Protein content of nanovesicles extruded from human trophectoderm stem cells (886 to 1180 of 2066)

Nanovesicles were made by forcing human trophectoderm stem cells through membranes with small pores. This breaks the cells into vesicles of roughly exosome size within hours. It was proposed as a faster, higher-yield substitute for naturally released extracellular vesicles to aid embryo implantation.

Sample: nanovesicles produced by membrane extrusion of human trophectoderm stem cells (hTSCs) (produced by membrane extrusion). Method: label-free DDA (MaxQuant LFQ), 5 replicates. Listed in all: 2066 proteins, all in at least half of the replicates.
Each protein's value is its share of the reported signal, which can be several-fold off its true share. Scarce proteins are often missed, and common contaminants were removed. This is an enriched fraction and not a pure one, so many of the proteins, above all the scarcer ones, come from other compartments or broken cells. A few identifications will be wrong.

886. NDUFB7 (NADH dehydrogenase [ubiquinone] 1 beta subcomplex subunit 7)	0.014%
887. SUN2 (SUN domain-containing protein 2)	0.013%
888. ANPEP (Aminopeptidase N)	0.013%
889. TBCD (Tubulin-specific chaperone D)	0.013%
890. SPCS3 (Signal peptidase complex subunit 3)	0.013%
891. DPYSL3 (Dihydropyrimidinase-related protein 3)	0.013%
892. PAK2 (Serine/threonine-protein kinase PAK 2)	0.013%
893. STING1 (Stimulator of interferon genes protein)	0.013%
894. ACOX1 (Peroxisomal acyl-coenzyme A oxidase 1)	0.013%
895. CCT8 (T-complex protein 1 subunit theta)	0.013%
896. MMUT (Methylmalonyl-CoA mutase, mitochondrial)	0.013%
897. EIF3H (Eukaryotic translation initiation factor 3 subunit H)	0.013%
898. RHOT2 (Mitochondrial Rho GTPase 2)	0.013%
899. YWHAB (14-3-3 protein beta/alpha)	0.013%
900. STX5 (Syntaxin-5)	0.013%
901. PTCD3 (Small ribosomal subunit protein mS39)	0.013%
902. SEC24D (Protein transport protein Sec24D)	0.013%
903. TMEM205 (Transmembrane protein 205)	0.013%
904. PC (Pyruvate carboxylase, mitochondrial)	0.013%
905. PALLD (Palladin)	0.013%
906. EIF4G2 (Eukaryotic translation initiation factor 4 gamma 2)	0.013%
907. RNPS1 (RNA-binding protein with serine-rich domain 1)	0.013%
908. ITGA3 (Integrin alpha-3)	0.013%
909. CCN1 (CCN family member 1)	0.013%
910. HACD3 (Very-long-chain (3R)-3-hydroxyacyl-CoA dehydratase 3)	0.013%
911. GOLIM4 (Golgi integral membrane protein 4)	0.013%
912. RALB (Ras-related protein Ral-B)	0.013%
913. MARCHF5 (E3 ubiquitin-protein ligase MARCHF5)	0.013%
914. MYO5A (Unconventional myosin-Va)	0.013%
915. LNPK (Endoplasmic reticulum junction formation protein lunapark)	0.013%
916. IKBKB (Inhibitor of nuclear factor kappa-B kinase subunit beta)	0.013%
917. LAMP1 (Lysosome-associated membrane glycoprotein 1)	0.013%
918. EIF3I (Eukaryotic translation initiation factor 3 subunit I)	0.013%
919. GOLT1B (Vesicle transport protein GOT1B)	0.013%
920. SKP1 (S-phase kinase-associated protein 1)	0.013%
921. EMC7 (Endoplasmic reticulum membrane protein complex subunit 7)	0.013%
922. EIF2AK2 (Interferon-induced, double-stranded RNA-activated protein kinase)	0.013%
923. RCC1 (Regulator of chromosome condensation)	0.013%
924. RANBP2 (E3 SUMO-protein ligase RanBP2)	0.012%
925. RHOG (Rho-related GTP-binding protein RhoG)	0.012%
926. CDC42 (Cell division control protein 42 homolog)	0.012%
927. TCIRG1 (V-type proton ATPase 116 kDa subunit a 3)	0.012%
928. TNS3 (Tensin-3)	0.012%
929. MYO6 (Unconventional myosin-VI)	0.012%
930. STX7 (Syntaxin-7)	0.012%
931. PICALM (Phosphatidylinositol-binding clathrin assembly protein)	0.012%
932. RRAS (Ras-related protein R-Ras)	0.012%
933. MGAT1 (Alpha-1,3-mannosyl-glycoprotein 2-beta-N-acetylglucosaminyltransferase)	0.012%
934. CRELD1 (Protein disulfide isomerase CRELD1)	0.012%
935. HNRNPUL2 (Heterogeneous nuclear ribonucleoprotein U-like protein 2)	0.012%
936. MYH6 (Myosin-6)	0.012%
937. CCT7 (T-complex protein 1 subunit eta)	0.012%
938. AKR1A1 (Aldo-keto reductase family 1 member A1)	0.012%
939. ITGA1 (Integrin alpha-1)	0.012%
940. SRSF3 (Serine/arginine-rich splicing factor 3)	0.012%
941. COL18A1 (Collagen alpha-1(XVIII) chain)	0.012%
942. DHCR24 (Delta(24)-sterol reductase)	0.012%
943. NRP1 (Neuropilin-1)	0.012%
944. GALNT1 (Polypeptide N-acetylgalactosaminyltransferase 1)	0.012%
945. MRPL45 (Large ribosomal subunit protein mL45)	0.012%
946. SUCLG1 (Succinate--CoA ligase [ADP/GDP-forming] subunit alpha, mitochondrial)	0.012%
947. H1-10 (Histone H1.10)	0.012%
948. TOR1AIP2 (Torsin-1A-interacting protein 2)	0.012%
949. IPO4 (Importin-4)	0.012%
950. JUP (Junction plakoglobin)	0.012%
951. ATAD3B (ATPase family AAA domain-containing protein 3B)	0.012%
952. MRPL21 (Large ribosomal subunit protein bL21m)	0.012%
953. PREB (Guanine nucleotide-exchange factor SEC12)	0.012%
954. YIPF5 (Protein YIPF5)	0.012%
955. ALCAM (CD166 antigen)	0.012%
956. RALA (Ras-related protein Ral-A)	0.012%
957. TSFM (Elongation factor Ts, mitochondrial)	0.012%
958. UBA1 (Ubiquitin-like modifier-activating enzyme 1)	0.012%
959. ZC3HAV1 (Zinc finger CCCH-type antiviral protein 1)	0.012%
960. MIA3 (Transport and Golgi organization protein 1 homolog)	0.012%
961. SQSTM1 (Sequestosome-1)	0.012%
962. YWHAG (14-3-3 protein gamma)	0.012%
963. USP9X (Ubiquitin carboxyl-terminal hydrolase 9X)	0.011%
964. RPS4Y1 (Small ribosomal subunit protein eS4, Y isoform 1)	0.011%
965. GTPBP4 (GTP-binding protein 4)	0.011%
966. TUBG1/TUBG2 (Tubulin gamma-1 chain)	0.011%
967. HADH (Hydroxyacyl-coenzyme A dehydrogenase, mitochondrial)	0.011%
968. PSMA3 (Proteasome subunit alpha type-3)	0.011%
969. CUL1 (Cullin-1)	0.011%
970. CNN3 (Calponin-3)	0.011%
971. NAP1L1 (Nucleosome assembly protein 1-like 1)	0.011%
972. GNAS (Guanine nucleotide-binding protein G(s) subunit alpha isoforms XLas)	0.011%
973. TST (Thiosulfate sulfurtransferase)	0.011%
974. DDRGK1 (DDRGK domain-containing protein 1)	0.011%
975. PI4K2A (Phosphatidylinositol 4-kinase type 2-alpha)	0.011%
976. SRP9 (Signal recognition particle 9 kDa protein)	0.011%
977. MRPL24 (Large ribosomal subunit protein uL24m)	0.011%
978. PARVA (Alpha-parvin)	0.011%
979. EML4 (Echinoderm microtubule-associated protein-like 4)	0.011%
980. RAB8A (Ras-related protein Rab-8A)	0.011%
981. TGFB1I1 (Transforming growth factor beta-1-induced transcript 1 protein)	0.011%
982. NSF (Vesicle-fusing ATPase)	0.011%
983. PITPNA (Phosphatidylinositol transfer protein alpha isoform)	0.011%
984. ARHGAP1 (Rho GTPase-activating protein 1)	0.011%
985. GNL3 (Guanine nucleotide-binding protein-like 3)	0.011%
986. TBL3 (Transducin beta-like protein 3)	0.011%
987. ARL8A (ADP-ribosylation factor-like protein 8A)	0.011%
988. DOCK7 (Dedicator of cytokinesis protein 7)	0.011%
989. TIMM44 (Mitochondrial import inner membrane translocase subunit TIM44)	0.011%
990. ABHD10 (Palmitoyl-protein thioesterase ABHD10, mitochondrial)	0.011%
991. DHX30 (ATP-dependent RNA helicase DHX30)	0.011%
992. ABCD1 (ATP-binding cassette sub-family D member 1)	0.011%
993. MRPL22 (Large ribosomal subunit protein uL22m)	0.011%
994. TM9SF4 (Transmembrane 9 superfamily member 4)	0.011%
995. COX7A2 (Cytochrome c oxidase subunit 7A2, mitochondrial)	0.011%
996. CUL3 (Cullin-3)	0.011%
997. PRPF6 (Pre-mRNA-processing factor 6)	0.011%
998. MRPS35 (Small ribosomal subunit protein mS35)	0.011%
999. CAVIN3 (Caveolae-associated protein 3)	0.011%
1000. PPP1CB (Serine/threonine-protein phosphatase PP1-beta catalytic subunit)	0.011%
1001. SLC25A4 (ADP/ATP translocase 1)	0.011%
1002. TMEM65 (Transmembrane protein 65)	0.011%
1003. NMT1 (Glycylpeptide N-tetradecanoyltransferase 1)	0.011%
1004. ACTR1B (Beta-centractin)	0.011%
1005. NDUFAF2 (NADH dehydrogenase [ubiquinone] 1 alpha subcomplex assembly factor 2)	0.011%
1006. DNPEP (Aspartyl aminopeptidase)	0.011%
1007. NDUFB4 (NADH dehydrogenase [ubiquinone] 1 beta subcomplex subunit 4)	0.011%
1008. MRPL49 (Large ribosomal subunit protein mL49)	0.011%
1009. NCKAP1 (Nck-associated protein 1)	0.011%
1010. NBAS (NBAS subunit of NRZ tethering complex)	0.011%
1011. GPI (Glucose-6-phosphate isomerase)	0.011%
1012. APOO (MICOS complex subunit MIC26)	0.011%
1013. MAVS (Mitochondrial antiviral-signaling protein)	0.011%
1014. CARS2 (Probable cysteine--tRNA ligase, mitochondrial)	0.011%
1015. SNRPD1 (Small nuclear ribonucleoprotein Sm D1)	0.011%
1016. PYCR2 (Pyrroline-5-carboxylate reductase 2)	0.011%
1017. FUBP3 (Far upstream element-binding protein 3)	0.011%
1018. NME1/NME2 (Nucleoside diphosphate kinase A)	0.011%
1019. RCN2 (Reticulocalbin-2)	0.011%
1020. PSMA6 (Proteasome subunit alpha type-6)	0.011%
1021. GALK1 (Galactokinase)	0.011%
1022. SRSF7 (Serine/arginine-rich splicing factor 7)	0.01%
1023. ATP2B1 (Plasma membrane calcium-transporting ATPase 1)	0.01%
1024. PCK2 (Phosphoenolpyruvate carboxykinase [GTP], mitochondrial)	0.01%
1025. UBXN4 (UBX domain-containing protein 4)	0.01%
1026. FERMT2 (Fermitin family homolog 2)	0.01%
1027. SMCHD1 (Structural maintenance of chromosomes flexible hinge domain-containing protein 1)	0.01%
1028. ANXA5 (Annexin A5)	0.01%
1029. CDC5L (Cell division cycle 5-like protein)	0.01%
1030. MTOR (Serine/threonine-protein kinase mTOR)	0.01%
1031. PTDSS2 (Phosphatidylserine synthase 2)	0.01%
1032. GYG1 (Glycogenin-1)	0.01%
1033. STRN3 (Striatin-3)	0.01%
1034. PRKRA (Interferon-inducible double-stranded RNA-dependent protein kinase activator A)	0.01%
1035. ECI1 (Enoyl-CoA delta isomerase 1, mitochondrial)	0.01%
1036. HNRNPUL1 (Heterogeneous nuclear ribonucleoprotein U-like protein 1)	0.01%
1037. ILVBL (2-hydroxyacyl-CoA lyase 2)	0.01%
1038. CYC1 (Cytochrome c1, heme protein, mitochondrial)	0.01%
1039. KPNA2 (Importin subunit alpha-1)	0.01%
1040. LRPAP1 (Alpha-2-macroglobulin receptor-associated protein)	0.01%
1041. ADPGK (ADP-dependent glucokinase)	0.01%
1042. HSPG2 (Basement membrane-specific heparan sulfate proteoglycan core protein)	0.01%
1043. LARP1 (La-related protein 1)	0.01%
1044. FARSB (Phenylalanine--tRNA ligase beta subunit)	0.01%
1045. PDE5A (cGMP-specific 3',5'-cyclic phosphodiesterase)	0.01%
1046. DYNC1LI2 (Cytoplasmic dynein 1 light intermediate chain 2)	0.01%
1047. TM9SF2 (Transmembrane 9 superfamily member 2)	0.01%
1048. RRP12 (RRP12-like protein)	0.01%
1049. RAB13 (Ras-related protein Rab-13)	0.01%
1050. GARS1 (Glycine--tRNA ligase)	0.01%
1051. ARFGAP1 (ADP-ribosylation factor GTPase-activating protein 1)	0.01%
1052. CCT4 (T-complex protein 1 subunit delta)	0.01%
1053. TECR (Very-long-chain enoyl-CoA reductase)	0.0099%
1054. MRPL9 (Large ribosomal subunit protein bL9m)	0.0099%
1055. LOX (Protein-lysine 6-oxidase)	0.0099%
1056. SRP72 (Signal recognition particle subunit SRP72)	0.0099%
1057. SNRNP70 (U1 small nuclear ribonucleoprotein 70 kDa)	0.0099%
1058. VWA8 (von Willebrand factor A domain-containing protein 8)	0.0099%
1059. IKBKG (NF-kappa-B essential modulator)	0.0099%
1060. SCAMP2 (Secretory carrier-associated membrane protein 2)	0.0098%
1061. DHRS7 (Dehydrogenase/reductase SDR family member 7)	0.0098%
1062. RAB27A (Ras-related protein Rab-27A)	0.0098%
1063. ALG5 (Dolichyl-phosphate beta-glucosyltransferase)	0.0098%
1064. TPM2 (Tropomyosin beta chain)	0.0098%
1065. TOR1A (Torsin-1A)	0.0098%
1066. SH3BP4 (SH3 domain-binding protein 4)	0.0098%
1067. SLC35B2 (Adenosine 3'-phospho 5'-phosphosulfate transporter 1)	0.0097%
1068. MRPS31 (Small ribosomal subunit protein mS31)	0.0097%
1069. IDH1 (Isocitrate dehydrogenase [NADP] cytoplasmic)	0.0097%
1070. UBTF (Nucleolar transcription factor 1)	0.0097%
1071. MRPL16 (Large ribosomal subunit protein uL16m)	0.0097%
1072. CAPN1 (Calpain-1 catalytic subunit)	0.0097%
1073. ITGB5 (Integrin beta-5)	0.0097%
1074. ECPAS (Proteasome adapter and scaffold protein ECM29)	0.0097%
1075. TBL1XR1 (F-box-like/WD repeat-containing protein TBL1XR1)	0.0096%
1076. APRT (Adenine phosphoribosyltransferase)	0.0096%
1077. ATP2C1 (Calcium-transporting ATPase type 2C member 1)	0.0096%
1078. SMC1A (Structural maintenance of chromosomes protein 1A)	0.0096%
1079. RUVBL1 (RuvB-like 1)	0.0095%
1080. COPE (Coatomer subunit epsilon)	0.0095%
1081. COX7A2L (Cytochrome c oxidase subunit 7A2-like, mitochondrial)	0.0095%
1082. PML (Protein PML)	0.0095%
1083. SMC3 (Structural maintenance of chromosomes protein 3)	0.0095%
1084. PDP1 ([Pyruvate dehydrogenase [acetyl-transferring]]-phosphatase 1, mitochondrial)	0.0095%
1085. NDUFS7 (NADH dehydrogenase [ubiquinone] iron-sulfur protein 7, mitochondrial)	0.0095%
1086. CHP1 (Calcineurin B homologous protein 1)	0.0094%
1087. SPATS2L (SPATS2-like protein)	0.0094%
1088. GADD45GIP1 (Large ribosomal subunit protein mL64)	0.0094%
1089. MRPL40 (Large ribosomal subunit protein mL40)	0.0093%
1090. FAR1 (Fatty acyl-CoA reductase 1)	0.0093%
1091. BOP1 (Ribosome biogenesis protein BOP1)	0.0093%
1092. ATP6V0C (V-type proton ATPase 16 kDa proteolipid subunit c)	0.0093%
1093. CCT5 (T-complex protein 1 subunit epsilon)	0.0093%
1094. NSUN2 (RNA cytosine C(5)-methyltransferase NSUN2)	0.0093%
1095. NFS1 (Cysteine desulfurase)	0.0093%
1096. CSDE1 (Cold shock domain-containing protein E1)	0.0093%
1097. SUB1 (Activated RNA polymerase II transcriptional coactivator p15)	0.0092%
1098. NACA (Nascent polypeptide-associated complex subunit alpha)	0.0092%
1099. AGFG1 (Arf-GAP domain and FG repeat-containing protein 1)	0.0092%
1100. ALDH1B1 (Aldehyde dehydrogenase X, mitochondrial)	0.0092%
1101. NECTIN2 (Nectin-2)	0.0092%
1102. TMCO1 (Calcium load-activated calcium channel)	0.0092%
1103. MRPL15 (Large ribosomal subunit protein uL15m)	0.0091%
1104. BCS1L (Mitochondrial chaperone BCS1)	0.0091%
1105. YIF1B (Protein YIF1B)	0.0091%
1106. ERLEC1 (Endoplasmic reticulum lectin 1)	0.0091%
1107. PABPN1 (Polyadenylate-binding protein 2)	0.0091%
1108. TM9SF3 (Transmembrane 9 superfamily member 3)	0.0091%
1109. DPM1 (Dolichol-phosphate mannosyltransferase subunit 1)	0.0091%
1110. CDK5RAP3 (CDK5 regulatory subunit-associated protein 3)	0.0091%
1111. PPP2CB (Serine/threonine-protein phosphatase 2A catalytic subunit beta isoform)	0.009%
1112. YARS1 (Tyrosine--tRNA ligase, cytoplasmic)	0.009%
1113. KYAT3 (Kynurenine--oxoglutarate transaminase 3)	0.009%
1114. NMD3 (60S ribosomal export protein NMD3)	0.009%
1115. CISD2 (CDGSH iron-sulfur domain-containing protein 2)	0.009%
1116. MRPS27 (Small ribosomal subunit protein mS27)	0.0089%
1117. NUDT21 (Cleavage and polyadenylation specificity factor subunit 5)	0.0089%
1118. AKR1B1 (Aldo-keto reductase family 1 member B1)	0.0089%
1119. MRTO4 (mRNA turnover protein 4 homolog)	0.0089%
1120. ABHD12 (Lysophosphatidylserine lipase ABHD12)	0.0089%
1121. NNMT (Nicotinamide N-methyltransferase)	0.0089%
1122. MFGE8 (Lactadherin)	0.0089%
1123. SLC12A4 (Solute carrier family 12 member 4)	0.0088%
1124. ABCF2 (ATP-binding cassette sub-family F member 2)	0.0088%
1125. SRP14 (Signal recognition particle 14 kDa protein)	0.0088%
1126. EIF3G (Eukaryotic translation initiation factor 3 subunit G)	0.0088%
1127. DBN1 (Drebrin)	0.0088%
1128. POLR2A (DNA-directed RNA polymerase II subunit RPB1)	0.0088%
1129. DDX18 (ATP-dependent RNA helicase DDX18)	0.0088%
1130. AP1B1 (AP-1 complex subunit beta-1)	0.0088%
1131. RRS1 (Ribosome biogenesis regulatory protein homolog)	0.0088%
1132. GOSR2 (Golgi SNAP receptor complex member 2)	0.0088%
1133. CRYZ (Quinone oxidoreductase)	0.0088%
1134. GOLGA5 (Golgin subfamily A member 5)	0.0088%
1135. APOOL (MICOS complex subunit MIC27)	0.0087%
1136. SEC11A (Signal peptidase complex catalytic subunit SEC11A)	0.0087%
1137. ATP6V1A (V-type proton ATPase catalytic subunit A)	0.0087%
1138. MRPL4 (Large ribosomal subunit protein uL4m)	0.0087%
1139. SMU1 (WD40 repeat-containing protein SMU1)	0.0086%
1140. CHUK (Inhibitor of nuclear factor kappa-B kinase subunit alpha)	0.0086%
1141. AFG3L2 (Mitochondrial inner membrane m-AAA protease component AFG3L2)	0.0086%
1142. GNB2 (Guanine nucleotide-binding protein G(I)/G(S)/G(T) subunit beta-2)	0.0086%
1143. PNPT1 (Polyribonucleotide nucleotidyltransferase 1, mitochondrial)	0.0086%
1144. RFTN1 (Raftlin)	0.0086%
1145. ETF1 (Eukaryotic peptide chain release factor subunit 1)	0.0085%
1146. ACBD5 (Acyl-CoA-binding domain-containing protein 5)	0.0085%
1147. AMFR (E3 ubiquitin-protein ligase AMFR)	0.0085%
1148. PCBP2 (Poly(rC)-binding protein 2)	0.0085%
1149. H6PD (GDH/6PGL endoplasmic bifunctional protein)	0.0085%
1150. SYNGR2 (Synaptogyrin-2)	0.0085%
1151. PSMD5 (26S proteasome non-ATPase regulatory subunit 5)	0.0085%
1152. EEA1 (Early endosome antigen 1)	0.0084%
1153. EIF3M (Eukaryotic translation initiation factor 3 subunit M)	0.0084%
1154. RUVBL2 (RuvB-like 2)	0.0084%
1155. NCBP1 (Nuclear cap-binding protein subunit 1)	0.0084%
1156. MRPL13 (Large ribosomal subunit protein uL13m)	0.0084%
1157. MTA2 (Metastasis-associated protein MTA2)	0.0084%
1158. DYNC2H1 (Cytoplasmic dynein 2 heavy chain 1)	0.0084%
1159. MAGT1 (Dolichyl-diphosphooligosaccharide--protein glycosyltransferase subunit MAGT1)	0.0084%
1160. HMGCL (Hydroxymethylglutaryl-CoA lyase, mitochondrial)	0.0084%
1161. NDUFS5 (NADH dehydrogenase [ubiquinone] iron-sulfur protein 5)	0.0084%
1162. NUP205 (Nuclear pore complex protein Nup205)	0.0084%
1163. TAOK3 (Serine/threonine-protein kinase TAO3)	0.0083%
1164. ABHD16A (Phosphatidylserine lipase ABHD16A)	0.0083%
1165. MAT2B (Methionine adenosyltransferase 2 subunit beta)	0.0083%
1166. EDC4 (Enhancer of mRNA-decapping protein 4)	0.0082%
1167. CSTF1 (Cleavage stimulation factor subunit 1)	0.0082%
1168. ALDH9A1 (4-trimethylaminobutyraldehyde dehydrogenase)	0.0082%
1169. YWHAQ (14-3-3 protein theta)	0.0082%
1170. MCFD2 (Multiple coagulation factor deficiency protein 2)	0.0082%
1171. FTSJ3 (pre-rRNA 2'-O-ribose RNA methyltransferase FTSJ3)	0.0082%
1172. DST (Dystonin)	0.0082%
1173. LAMB1 (Laminin subunit beta-1)	0.0081%
1174. PIGK (GPI-anchor transamidase)	0.0081%
1175. AP3M1 (AP-3 complex subunit mu-1)	0.0081%
1176. BZW1 (eIF5-mimic protein 2)	0.0081%
1177. USP10 (Ubiquitin carboxyl-terminal hydrolase 10)	0.0081%
1178. TMED5 (Transmembrane emp24 domain-containing protein 5)	0.0081%
1179. MRPL41 (Large ribosomal subunit protein mL41)	0.008%
1180. MCM5 (DNA replication licensing factor MCM5)	0.008%